Caenorhabditis elegans Large ribosomal subunit protein bL19m (mrpl-19)

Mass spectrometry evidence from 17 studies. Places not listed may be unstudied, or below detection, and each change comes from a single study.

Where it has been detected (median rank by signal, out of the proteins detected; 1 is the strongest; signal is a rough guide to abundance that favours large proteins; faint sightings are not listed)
• gonad | #1200 of 2500 (1 study)
• whole animal | #2000 of 5000 (3 studies, 1500 to 2700)
• whole body | #2400 of 5200 (6 studies, 1800 to 2900)
• whole organism | #2300 of 4800 (4 studies, 2100 to 2900)
• L4 larva | #2600 of 6000 (1 study)
• larva | #2000 of 3300 (1 study)
• young adult | #2600 of 5200 (2 studies, 1900 to 3300)

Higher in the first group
• L3 larvae (exiting dauer) vs dauer larvae [whole daf-2(e1370) mutant Caenorhabditis elegans larvae]: quantified only in L3 larva (n=3)

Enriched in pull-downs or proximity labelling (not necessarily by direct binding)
• UFD-3 TurboID pull-down vs no TurboID control [streptavidin pull-downs from Caenorhabditis elegans worms]: quantified only in UFD-3 TurboID (n=3)

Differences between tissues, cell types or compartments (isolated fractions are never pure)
• gonad vs intestine, single-worm tissue [Caenorhabditis elegans]: 4.2-fold higher (n=6)
• gonad vs intestine, tissue pooled from five worms [Caenorhabditis elegans]: 1.6-fold higher (n=4)
• gonad vs intestine [Caenorhabditis elegans]: 3.7-fold higher (n=3)